CELE_T19B10.5, PDZ domain-containing protein, Caenorhabditis elegans [Q22559]

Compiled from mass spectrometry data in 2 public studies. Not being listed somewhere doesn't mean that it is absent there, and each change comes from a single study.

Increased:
- day 15 vs day 1 of adulthood, wild type [whole adult C. elegans worms]: 7.6-fold (n=4)

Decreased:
- UV-B (60 mJ/cm2, 6 h) vs mock treatment [whole L1 larvae of Caenorhabditis elegans (wild type N2)]: 3.8-fold (n=5)
- UV-B (60 mJ/cm2, 6 h) vs mock treatment [whole L1 larvae of Caenorhabditis elegans lin-52(n771) mutants]: 8.1-fold (n=5)